rpl6 – 60S ribosomal protein L6, Xenopus tropicalis

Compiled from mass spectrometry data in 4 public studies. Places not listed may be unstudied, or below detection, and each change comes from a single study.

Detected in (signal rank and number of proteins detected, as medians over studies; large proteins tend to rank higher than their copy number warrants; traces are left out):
  embryo; no. 130 of 1900 (1 study)
  toe tip; no. 190 of 2300 (1 study)
  back skin; no. 210 of 2100 (1 study)
  toe tip with claw; no. 250 of 2100 (1 study)

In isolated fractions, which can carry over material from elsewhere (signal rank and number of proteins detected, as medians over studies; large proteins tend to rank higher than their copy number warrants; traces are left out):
  skin, stratum corneum; no. 260 of 1200 (1 study)

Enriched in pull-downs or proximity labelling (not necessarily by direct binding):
  anti-HA immunoprecipitates from stage 8 Xenopus tropicalis embryos; HA-E2f1 pull-down vs control pull-down: 3.6x (n=2)